== Rattus norvegicus Gatd3a – Glutamine amidotransferase class 1 domain containing 3A [A0A8L2Q046] ==

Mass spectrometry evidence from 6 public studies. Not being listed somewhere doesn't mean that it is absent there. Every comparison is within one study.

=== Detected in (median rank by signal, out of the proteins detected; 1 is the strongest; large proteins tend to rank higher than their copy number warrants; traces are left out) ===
• frontal cortex  #300 of 4800 (1 study)
• atrial cardiomyocytes  #400 of 4400 (1 study)
• cerebellar white matter  #480 of 4900 (1 study)
• R28 cells  #480 of 4200 (1 study)
• submandibular gland  #600 of 4700 (1 study)
• cerebellum molecular layer  #670 of 5100 (1 study)
• INS-1E cells  #970 of 10000 (1 study)

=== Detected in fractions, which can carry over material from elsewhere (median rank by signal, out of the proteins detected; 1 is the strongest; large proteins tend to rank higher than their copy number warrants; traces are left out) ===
• INS-1E cells, membranes  #780 of 9300 (1 study)
• INS-1E cells, nucleus  #2300 of 9300 (1 study)

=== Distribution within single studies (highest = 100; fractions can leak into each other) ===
• fractions of INS-1E cells: membranes 100, whole 90, nucleus 32

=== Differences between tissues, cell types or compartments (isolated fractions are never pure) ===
• Rattus norvegicus INS-1E cells; nucleus vs total lysate: 2.9-fold lower (n=3)